Homo sapiens FER1L6 (Fer-1-like protein 6)

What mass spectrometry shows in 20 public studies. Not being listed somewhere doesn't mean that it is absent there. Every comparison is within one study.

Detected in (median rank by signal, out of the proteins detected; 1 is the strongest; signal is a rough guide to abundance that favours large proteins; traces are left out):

fibroblasts; #360 of 4700 (2 studies, 280 to 440)
chorionic villi; #750 of 1500 (1 study)
pancreatic stroma; #1700 of 5300 (1 study)
decidua; #1000 of 1900 (1 study)
pancreatic duct-like organoids; #1500 of 3900 (1 study)
nasal epithelium ALI culture; #1800 of 4300 (1 study)
nasal epithelium ALI culture (Homo sapiens with Severe acute respiratory syndrome coronavirus 2); #1900 of 4300 (1 study)
esophagus; #2300 of 4700 (2 studies, 1900 to 2700)
heart left ventricle; #2700 of 5300 (2 studies, 1300 to 4100)
colon goblet cells; #3700 of 6800 (1 study)
exocrine pancreas parenchyma; #3500 of 5900 (1 study)
transplanted colon organoids; #3900 of 6700 (1 study)
HPAC cells; #4000 of 6100 (1 study)
intestinal organoid monolayers (Homo sapiens with microbial community); #4400 of 6300 (1 study)
colon organoids; #5200 of 7400 (1 study)
colorectal tumor; #6800 of 10000 (1 study)

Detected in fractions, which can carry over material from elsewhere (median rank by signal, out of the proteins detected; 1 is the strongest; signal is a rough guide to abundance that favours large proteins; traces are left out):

nasal epithelial cells, mucus; #200 of 4000 (1 study)
gastric mucus, mucus; #150 of 970 (1 study)
bronchial epithelial cells, mucus; #320 of 4000 (1 study)

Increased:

differentiated cells vs stem cells [differentiated epithelial cells of human colon organoids grown in vitro vs stem cells of human colon organoids grown in vitro]: 1.7-fold (n=3)
neoplastic parenchyma vs histologically healthy acinar parenchyma [microdissected parenchymal regions of pancreas from pancreatic ductal adenocarcinoma patients]: 5-fold (n=9)
basal-out suspension culture vs Matrigel culture, both in differentiation medium for 6 days [human jejunal enteroids derived from adult stem cells]: 3.5-fold (n=4)
10 µM TBBPA vs DMSO (8 days) [in vitro differentiated human SGBS adipocytes]: 3.8-fold (n=4)
10 µM TCBPA vs DMSO (8 days) [in vitro differentiated human SGBS adipocytes]: 3-fold (n=4)

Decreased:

colon tumour vs non-tumour mucosa [extracellular vesicles isolated from the interstitium of human colon tissue]: 4.3-fold (n=10)
Barrett's esophagus vs normal esophagus [esophageal biopsies from humans]: 1.9-fold (n=5)